## Homo sapiens PPCS (Phosphopantothenate--cysteine ligase) (entries 1 to 238 of 716)

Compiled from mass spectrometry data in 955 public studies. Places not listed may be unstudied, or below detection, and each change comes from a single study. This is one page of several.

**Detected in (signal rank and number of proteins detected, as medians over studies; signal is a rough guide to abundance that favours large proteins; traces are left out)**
- HPAC cells	no. 380 of 6100 (1 study)
- COR-L24 cells	no. 740 of 8500 (1 study)
- epidermis of skin equivalent	no. 520 of 3700 (1 study)
- THP-1 macrophages	no. 670 of 4800 (9 studies, middle half 580 to 910)
- right atrial appendage	no. 640 of 3900 (1 study)
- placenta barrier model	no. 880 of 7000 (1 study)
- THP-1 macrophages (Homo sapiens with Vaccinia virus)	no. 930 of 7200 (1 study)
- jejunal enteroids	no. 930 of 6700 (1 study)
- tear fluid	no. 600 of 2700 (6 studies, 510 to 840)
- vertebra bone marrow	no. 870 of 5400 (1 study)
- SW1463 cells	no. 1100 of 8600 (1 study)
- LS180 cells	no. 1300 of 11000 (1 study)
- jejunal enterocytes	no. 980 of 6200 (1 study)
- iPSC-derived microglia	no. 1000 of 6500 (3 studies, 970 to 1700)
- rectal cancer	no. 790 of 4000 (1 study)
- prostate tumor orthograft (Homo sapiens with Mus musculus)	no. 700 of 3000 (1 study)
- microglia	no. 1100 of 7200 (1 study)
- pelvis bone marrow	no. 970 of 5500 (1 study)
- jejunal mucosa	no. 1100 of 6400 (1 study)
- TT cells	no. 1300 of 8100 (1 study)
- pleura	no. 1100 of 5500 (1 study)
- THP-1 cells	no. 980 of 4600 (18 studies, middle half 740 to 1400)
- 3D bone model	no. 840 of 3300 (1 study)
- A431 cells	no. 1200 of 6200 (4 studies, 960 to 4200)
- oocytes	no. 650 of 1900 (1 study)
- THP-1 cells (Homo sapiens with Semliki Forest virus)	no. 1100 of 4900 (1 study)
- lens	no. 450 of 880 (2 studies, 250 to 640)
- intestine	no. 800 of 2600 (1 study)
- BT-474 cells	no. 1200 of 5800 (4 studies, 700 to 2100)
- CaOV3 cells	no. 1100 of 5000 (1 study)
- LNCaP AI cells	no. 1300 of 6700 (1 study)
- leukemic stem/progenitor cells	no. 1400 of 7800 (1 study)
- chronic lymphocytic leukemia cells	no. 1000 of 3800 (3 studies, 890 to 1300)
- T47D cells	no. 1200 of 5200 (6 studies, 940 to 1400)
- MFM223 and MDA-MB-231 cells	no. 1400 of 6900 (1 study)
- skull bone marrow	no. 1100 of 4300 (1 study)
- OECM-1 cells	no. 1400 of 6700 (1 study)
- GP2d cells	no. 1300 of 6200 (1 study)
- intestinal organoid monolayers (Homo sapiens with microbial community)	no. 1300 of 6300 (1 study)
- kidney tubules	no. 1200 of 5000 (1 study)
- 2-cell embryo	no. 1300 of 6100 (1 study)
- germinal vesicle oocytes	no. 1300 of 6000 (1 study)
- platelets	no. 1000 of 3500 (5 studies, 830 to 1400)
- patient-derived tumoroids	no. 1400 of 6600 (1 study)
- reticulocytes	no. 600 of 1200 (1 study)
- KM12SM cells	no. 1400 of 6700 (1 study)
- pelvis	no. 1300 of 5400 (1 study)
- HEL cells	no. 1300 of 5500 (1 study)
- Panc-1 cells	no. 1400 of 6200 (6 studies, 1200 to 3000)
- skin organoid epidermis	no. 1500 of 7100 (1 study)
- OVSAHO cells	no. 1200 of 5000 (1 study)
- melanoma	no. 1500 of 7300 (3 studies, 1000 to 2100)
- iPSC-derived macrophages	no. 1200 of 4500 (4 studies, 830 to 1400)
- telencephalic organoids	no. 1400 of 5900 (1 study)
- skull	no. 1200 of 4200 (2 studies, 980 to 1400)
- KM12C cells	no. 1500 of 6800 (1 study)
- ABC-1 cells	no. 1000 of 3300 (1 study)
- kidney	no. 1100 of 3900 (5 studies, 1000 to 1900)
- BLM cells	no. 1600 of 7700 (1 study)
- mature monocyte-derived dendritic cells	no. 1100 of 3800 (1 study)
- MDA-MB-468 cells	no. 1400 of 5600 (5 studies, 740 to 1700)
- blood platelets	no. 940 of 2600 (4 studies, 800 to 1700)
- LNCaP cells	no. 1400 of 6000 (7 studies, 1200 to 2300)
- skin-derived mast cells	no. 1200 of 4100 (1 study)
- red blood cells	no. 540 of 840 (3 studies, 470 to 600)
- KM12 cells	no. 1500 of 6700 (1 study)
- LX-2 cells	no. 1600 of 7300 (2 studies, 1600 to 1700)
- NCI-H1568 cells	no. 1600 of 7200 (1 study)
- macrophages	no. 1100 of 3600 (2 studies, 690 to 1600)
- WM239A cells	no. 1600 of 7200 (1 study)
- MDA-MB-415 cells	no. 1200 of 4000 (1 study)
- pancreatic duct-like organoids	no. 1400 of 5200 (2 studies, 1300 to 1400)
- liver spheroids	no. 1500 of 5900 (1 study)
- mammary xenograft tumor (Homo sapiens with Mus musculus)	no. 1700 of 8100 (1 study)
- mobilized peripheral blood CD34+ cells	no. 1700 of 8300 (1 study)
- exocrine pancreas	no. 1500 of 5800 (2 studies, 1400 to 1500)
- THP-1 cells (Homo sapiens with Mycobacterium marinum)	no. 1100 of 3100 (1 study)
- iPSC-derived retinal pigment epithelium	no. 1700 of 7600 (1 study)
- enteroids	no. 1500 of 6300 (1 study)
- primary hepatocytes	no. 1400 of 5400 (2 studies, 1400 to 1500)
- pancreatic cancer cell lines	no. 1200 of 3500 (1 study)
- colon goblet cells	no. 1600 of 6800 (1 study)
- vertebra	no. 1500 of 5700 (1 study)
- T24 cells	no. 1500 of 6100 (2 studies, 1500 to 1600)
- Merkel cell carcinoma xenograft tumor (Homo sapiens with Mus musculus)	no. 2100 of 11000 (1 study)
- VL-17A cells	no. 1600 of 6100 (1 study)
- ocular surface	no. 800 of 1600 (1 study)
- iPSC-derived dopaminergic neurons	no. 1900 of 8800 (1 study)
- semen	no. 850 of 1800 (1 study)
- PSN1 cells	no. 1900 of 8900 (1 study)
- SKOV3-IP1 cells	no. 1600 of 6300 (1 study)
- monocyte-derived mature dendritic cells	no. 1300 of 3900 (1 study)
- pancreatic tumor	no. 1800 of 7600 (3 studies, 1800 to 2200)
- H441 cells	no. 1800 of 7700 (2 studies, 1600 to 2000)
- HMy2.C1R cells	no. 1800 of 7700 (1 study)
- mature monocyte-derived dendritic cells (Homo sapiens with human herpesvirus 1)	no. 1300 of 3800 (1 study)
- skin	no. 1200 of 3400 (7 studies, 880 to 2300)
- adrenal gland	no. 1600 of 6300 (3 studies, 1500 to 1800)
- epidermal keratinocytes	no. 1200 of 3400 (2 studies, 640 to 1800)
- EBC-1 cells	no. 1700 of 7100 (1 study)
- intervertebral disc	no. 780 of 1400 (1 study)
- SK-MEL-28 cells	no. 2200 of 11000 (1 study)
- mature monocyte-derived dendritic cells (Homo sapiens with human herpesvirus 2)	no. 1300 of 3800 (1 study)
- liver metastasis	no. 1800 of 7000 (1 study)
- KURAMOCHI cells	no. 1500 of 5100 (1 study)
- breast tumor	no. 1400 of 4100 (7 studies, 970 to 2800)
- ovarian tumor	no. 1800 of 7300 (3 studies, 1700 to 2300)
- kidney tubulointerstitium	no. 1800 of 6800 (1 study)
- pancreas	no. 1400 of 4500 (5 studies, 660 to 1600)
- Capan-2 cells	no. 1500 of 4900 (1 study)
- OPM-2 cells	no. 1900 of 8100 (1 study)
- RERF-LC-KJ cells	no. 1200 of 3300 (1 study)
- hepatocytes	no. 1300 of 3500 (7 studies, 1100 to 1800)
- MCF10A cells	no. 1700 of 6300 (7 studies, 540 to 3600)
- iPSC-derived midbrain dopaminergic neurons	no. 1800 of 6800 (2 studies, 1600 to 1900)
- monocyte-derived mature dendritic cells (Homo sapiens with Human alphaherpesvirus 2)	no. 1300 of 3900 (1 study)
- monocyte-derived mature dendritic cells (Homo sapiens with Human alphaherpesvirus 1)	no. 1400 of 3900 (1 study)
- exocrine pancreas parenchyma	no. 1100 of 2500 (1 study)
- cultured cancer cells	no. 2000 of 8300 (1 study)
- Panc 10.05 cells	no. 1600 of 5500 (1 study)
- tumor-associated macrophages	no. 1500 of 4700 (2 studies, 1300 to 1700)
- stratum corneum	no. 1300 of 3500 (1 study)
- peripheral blood mononuclear cells	no. 1700 of 5900 (5 studies, 1000 to 2300)
- BT-549 cells	no. 1700 of 5900 (4 studies, 1100 to 2400)
- sperm	no. 1500 of 4500 (4 studies, 1200 to 2100)
- SK-OV-3 cells	no. 1500 of 4800 (3 studies, 1300 to 2100)
- SK-MEL-147 cells	no. 2000 of 8000 (1 study)
- intermediate monocytes	no. 1400 of 4100 (1 study)
- pericytes	no. 1800 of 6500 (1 study)
- HCT-15 cells	no. 1600 of 5400 (1 study)
- PC-3 cells	no. 1800 of 6400 (9 studies, middle half 1200 to 2000)
- liver	no. 1500 of 4800 (18 studies, middle half 1300 to 1700)
- T cells	no. 1500 of 4400 (5 studies, 1100 to 2800)
- OV81.2 cells	no. 1900 of 7200 (1 study)
- U2OS cells	no. 1700 of 5900 (16 studies, middle half 1500 to 2200)
- midbrain organoids	no. 1800 of 6300 (1 study)
- A549-hACE2 cells	no. 1900 of 6700 (1 study)
- MDA-MB-231-LM2 cells	no. 1700 of 5600 (1 study)
- memory T cells	no. 1700 of 5500 (1 study)
- organotypic epidermis	no. 1900 of 6700 (1 study)
- Calu-3 cells (Homo sapiens with Severe acute respiratory syndrome coronavirus 2)	no. 2000 of 7400 (4 studies, 1500 to 2300)
- OE19 cells	no. 1300 of 3200 (1 study)
- nasal epithelium ALI culture	no. 1500 of 4300 (1 study)
- neutrophils	no. 1300 of 3100 (4 studies, 720 to 1500)
- CD4+CCR6+ T cells	no. 1600 of 5000 (1 study)
- prostate cancer organoids	no. 2000 of 7100 (1 study)
- kidney tubular epithelial cells	no. 2200 of 9200 (1 study)
- A549-hACE2 cells (Homo sapiens with Severe acute respiratory syndrome coronavirus 2)	no. 1900 of 6700 (1 study)
- anterior lens capsule	no. 1700 of 5500 (1 study)
- naive T cells	no. 1700 of 5400 (1 study)
- SiHa cells (Homo sapiens with Human papillomavirus type 16)	no. 1500 of 3900 (1 study)
- AML blasts	no. 1800 of 5800 (2 studies, 770 to 2800)
- EA.hy926 cells	no. 2100 of 7900 (2 studies, 2000 to 2200)
- BT-20 cells	no. 1800 of 6000 (2 studies, 980 to 2700)
- A549 cells (Homo sapiens with Influenza A virus)	no. 2000 of 7100 (4 studies, 1400 to 4400)
- mammary epithelial and breast cancer cell lines	no. 1600 of 4300 (1 study)
- nasal epithelium ALI culture (Homo sapiens with Severe acute respiratory syndrome coronavirus 2)	no. 1600 of 4300 (1 study)
- HUVEC	no. 2200 of 8500 (3 studies, 2100 to 3500)
- synovial membrane	no. 2000 of 7000 (1 study)
- LS174T cells	no. 1600 of 4700 (2 studies, 1200 to 2100)
- lung	no. 1700 of 5300 (6 studies, 850 to 2000)
- thrombus	no. 1000 of 1800 (2 studies, 820 to 1200)
- anus	no. 1200 of 2600 (1 study)
- colon	no. 1600 of 4400 (6 studies, 1400 to 2300)
- NCI-H1975 cells	no. 2200 of 7900 (1 study)
- HT-29 cells	no. 2200 of 8300 (4 studies, 1900 to 3100)
- SK-BR-3 cells	no. 1800 of 5600 (3 studies, 860 to 2600)
- neurons	no. 1800 of 5800 (1 study)
- pericytes (Homo sapiens with Human immunodeficiency virus 1 with Severe acute respiratory syndrome coronavirus 2)	no. 2000 of 6500 (1 study)
- NCI-H23 cells	no. 1800 of 5400 (2 studies, 1400 to 2200)
- Jurkat cells	no. 2000 of 6800 (11 studies, middle half 1900 to 2400)
- MCF7 and T47D cells	no. 2100 of 7400 (1 study)
- NCI-H292 cells	no. 1100 of 2000 (1 study)
- neuroepithelial stem cells	no. 1400 of 3200 (1 study)
- PANC-1 and stellate cell co-culture	no. 1200 of 2200 (1 study)
- mesangial cells	no. 2000 of 6800 (1 study)
- Calu-3 cells	no. 2100 of 7400 (2 studies, 1400 to 2900)
- MCF-7 cells	no. 1900 of 5600 (24 studies, middle half 1600 to 2400)
- circulating osteoprogenitor cells	no. 1300 of 2900 (1 study)
- medulloblastoma tumor	no. 2300 of 8300 (1 study)
- double-positive cells	no. 1900 of 5800 (1 study)
- dermal microvascular endothelial cells	no. 2000 of 6700 (2 studies, 1100 to 3000)
- metastatic tumor	no. 1100 of 2100 (1 study)
- LS1034 cells	no. 2200 of 7900 (1 study)
- colon mucosa	no. 1600 of 4200 (3 studies, 1600 to 2300)
- induced neurons	no. 2100 of 6700 (4 studies, 1600 to 2400)
- urothelial tumoroids	no. 1600 of 3800 (1 study)
- iPSC-derived cardioids	no. 1700 of 4600 (1 study)
- MV4-11 cells	no. 2000 of 6300 (6 studies, 1200 to 2700)
- T-ALL cells	no. 2200 of 7500 (1 study)
- monocytes	no. 1300 of 2600 (2 studies, 1100 to 1500)
- CD4+ CAR-T cells	no. 1800 of 5100 (1 study)
- tumor interstitial fluid	no. 1200 of 2200 (1 study)
- soleus muscle	no. 1500 of 3600 (1 study)
- H1299 cells	no. 2200 of 7300 (3 studies, 1800 to 5000)
- Huh1 cells	no. 2000 of 5900 (2 studies, 1400 to 2500)
- colorectal adenoma	no. 1800 of 5200 (2 studies, 1600 to 2000)
- colon organoids	no. 1900 of 5400 (2 studies, 1400 to 2300)
- JHOC-5 cells	no. 2100 of 6900 (2 studies, 1900 to 2400)
- B cells	no. 1400 of 2900 (3 studies, 1000 to 2500)
- 22Rv1 cells	no. 1900 of 5200 (7 studies, 1500 to 3000)
- cervical squamous cell carcinoma cells	no. 2100 of 6300 (1 study)
- A2780 cells	no. 2200 of 7300 (3 studies, 1800 to 2400)
- A431/CCKBR cells	no. 1500 of 3500 (1 study)
- iPSC-derived astrocytes (Homo sapiens with JC polyomavirus)	no. 2300 of 7600 (1 study)
- MM.1S cells	no. 2000 of 5600 (8 studies, middle half 1600 to 2300)
- SW480 cells	no. 2200 of 6900 (7 studies, 1500 to 3500)
- pericytes (Homo sapiens with Severe acute respiratory syndrome coronavirus 2)	no. 2100 of 6500 (1 study)
- colorectal cancer organoids	no. 2100 of 6300 (2 studies, 1900 to 2200)
- A549 cells (Homo sapiens with Influenza B virus)	no. 1900 of 5300 (1 study)
- granulosa cells	no. 2000 of 5700 (1 study)
- NIH:OVCAR-3 cells	no. 1800 of 4900 (1 study)
- urothelial tumor cells	no. 1600 of 3700 (1 study)
- UMRC-2 cells	no. 1300 of 2400 (1 study)
- embryonic stem cells	no. 2400 of 8100 (4 studies, 2300 to 3400)
- iPSC-derived neurons	no. 2200 of 6900 (5 studies, 1700 to 4900)
- HFFF2 cells	no. 2200 of 6700 (1 study)
- monocyte-derived macrophages	no. 1800 of 4300 (9 studies, middle half 1100 to 1900)
- differentiated neurons	no. 1500 of 3200 (1 study)
- HCT116 cells	no. 2000 of 5800 (25 studies, middle half 1800 to 2400)
- liver sinusoidal endothelial cells	no. 2200 of 6800 (1 study)
- brain organoids (Homo sapiens with Oropouche virus)	no. 1900 of 5200 (1 study)
- meninges	no. 1500 of 3100 (1 study)
- bone marrow plasma cells	no. 1900 of 4900 (2 studies, 1100 to 2700)
- trophectoderm-like cells	no. 2500 of 8600 (1 study)
- lymphoma cell lines	no. 2600 of 9100 (1 study)
- NCI-H2030 cells	no. 2000 of 5600 (2 studies, 1700 to 2300)
- limbal epithelial stem cells	no. 1700 of 4100 (1 study)
- MOLM-13 cells	no. 2400 of 7600 (2 studies, 1900 to 2800)
- SK-HEP-1 cells	no. 1600 of 3600 (1 study)
- myoblasts (Homo sapiens with Zika virus)	no. 1600 of 3300 (1 study)
- myoblasts	no. 1600 of 3400 (1 study)
- A549 cells	no. 2200 of 6500 (23 studies, middle half 1900 to 2500)
- thyroid gland	no. 1800 of 4100 (2 studies, 1700 to 1800)
- OCI-AML2 cells	no. 2000 of 5200 (2 studies, 1700 to 2300)
- cortical organoids	no. 1900 of 4900 (4 studies, 1400 to 3300)
- DLD-1 cells	no. 1900 of 4600 (7 studies, 1500 to 2600)
- hepatic progenitor cells	no. 1600 of 3400 (1 study)